Hus1 – Checkpoint protein HUS1, Mus musculus

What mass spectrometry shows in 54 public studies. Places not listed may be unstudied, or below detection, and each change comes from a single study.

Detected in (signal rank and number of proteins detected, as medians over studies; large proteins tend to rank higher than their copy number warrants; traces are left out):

Th2 cells | rank 1800 of 7200 (1 study)
B16-F10 cells | rank 2400 of 7400 (1 study)
naive CD4+ T cells | rank 2200 of 4500 (1 study)
B cells | rank 2900 of 6800 (2 studies, 2800 to 3000)
muscle stem cells | rank 3000 of 6900 (1 study)
microglia | rank 3400 of 8300 (2 studies, 2900 to 4000)
BV-2 cells | rank 3500 of 8100 (1 study)
neural progenitor cells | rank 3200 of 6300 (1 study)
Hepa 1-6 cells | rank 2800 of 4500 (1 study)
embryonic stem cells | rank 3400 of 6400 (8 studies, middle half 3200 to 4200)
CD8+ T cells | rank 3700 of 7100 (4 studies, 1900 to 4100)
marginal zone B cells | rank 3100 of 4900 (1 study)
splenic marginal zone B cells | rank 3100 of 4900 (1 study)
CD4+ T cells | rank 3500 of 6100 (5 studies, 2900 to 4300)
N9 microglia | rank 3600 of 6300 (1 study)
IMG microglial cells | rank 4100 of 8100 (1 study)
spleen B cells | rank 3500 of 5900 (2 studies, 3300 to 3800)
blood progenitor cells | rank 4300 of 8300 (1 study)
T cells | rank 4200 of 7400 (1 study)
ML-1 cells | rank 4200 of 7000 (1 study)
pluripotent stem cells | rank 4200 of 7000 (1 study)
bone marrow-derived macrophages | rank 4600 of 7800 (1 study)
lung adenocarcinoma cells | rank 3800 of 5500 (1 study)
γδT17 cells | rank 4000 of 6100 (1 study)
activated B cells | rank 4700 of 7800 (2 studies, 4500 to 4900)
lymph node T cells | rank 4500 of 7000 (1 study)
MIN6 cells | rank 4900 of 8300 (1 study)
NSC-34 cells | rank 4300 of 6300 (1 study)
hematopoietic progenitor cells | rank 4500 of 6600 (1 study)
spleen | rank 5300 of 8600 (2 studies, 5200 to 5500)
embryonic fibroblasts | rank 5600 of 8300 (2 studies, 5200 to 6100)
kidney glomerulus | rank 6000 of 8800 (1 study)

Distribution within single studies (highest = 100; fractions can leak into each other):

BV-2 cells 100, microglia 52, cultured microglia 22
fractions of neural stem cells: cytosol 100, whole 46, nucleus 17

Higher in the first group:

rapamycin vs no rapamycin, both with anti-IgM + anti-CD40 + IL-4 [primary B cells from mouse lymph nodes, activated in culture]: 1.9x (n=3)
CHIR99021 only (PD0325901 withdrawn) for 1 day vs 2iL [mouse E14Tg2a embryonic stem cells]: 1.7x (n=3)
CHIR99021 only (PD0325901 withdrawn) for 3 days vs 2iL [mouse E14Tg2a embryonic stem cells]: 2.6x (n=3)
zygotene vs leptotene spermatocytes [sorted male germ cells from mouse testis]: 2.3x (n=3)

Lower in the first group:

activated vs naive [primary B cells from mouse lymph nodes]: 1.5x (n=3)
anti-CD40 + IL-4 (40 h) vs naive [B cells purified from lymph nodes of adult C57BL/6 mice]: 1.6x (n=3)
anti-IgM + IL-4 (40 h) vs naive [B cells purified from lymph nodes of adult C57BL/6 mice]: 1.6x (n=3)
Compound 27 Elovl1 inhibitor (5 days) vs vehicle [cytoplasmic fraction of bone marrow cells from INR leukemic mice co-cultured with bone marrow endothelial cells]: 1.5x (n=3)
CYLD-deficient vs wild-type, day 4 of reprogramming [mouse embryonic fibroblasts and early iPSC colonies during reprogramming with Yamanaka factors]: 2.3x (n=3)
serum/LIF steady state vs 2iL ground state [mouse E14Tg2a embryonic stem cells]: 1.8x (n=3)
epiblast-like stem cells (72 h) vs 2iL ground state [mouse E14Tg2a embryonic stem cells]: 1.9x (n=3)
2iL to serum/LIF for 1 day vs 2iL [mouse E14Tg2a embryonic stem cells]: 1.5x (n=3)
2iL to serum/LIF for 3 days vs 2iL [mouse E14Tg2a embryonic stem cells]: 1.6x (n=3)
72 h vs 0 h [mouse embryonic stem cell-derived gastruloids]: 2.5x (n=3)
96 h vs 0 h [mouse embryonic stem cell-derived gastruloids]: 1.6x (n=3)
120 h vs 0 h [mouse embryonic stem cell-derived gastruloids]: 1.6x (n=3)
48 h vs 0 h [mouse embryonic stem cell-derived gastruloids]: 2.3x (n=3)
wild-type Citrobacter rodentium infection vs uninfected [intestinal epithelial cells isolated from the colon of mice]: 2.5x (n=2)

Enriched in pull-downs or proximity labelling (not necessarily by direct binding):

LysoTag lysosome IP vs mock IP, wild-type VPS35 [anti-HA pull-downs from immortalized mouse embryonic fibroblasts]: 13x (n=6)

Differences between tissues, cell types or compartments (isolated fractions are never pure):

nucleus vs cytosol [mouse neural stem cells]: 5.9x lower (n=4)